# IDS Iduronate 2-sulfatase in Macaca mulatta

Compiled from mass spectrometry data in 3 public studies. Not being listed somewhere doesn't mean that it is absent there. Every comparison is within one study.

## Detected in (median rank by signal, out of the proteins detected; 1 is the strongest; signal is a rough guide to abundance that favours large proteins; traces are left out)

  cerebrospinal fluid — #140 of 750 (1 study)
  seminal plasma — #330 of 1600 (1 study)

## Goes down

  gestation day 110 vs day 85 — albumin-depleted amniotic fluid from pregnant rhesus macaques — 1.5-fold (n=7)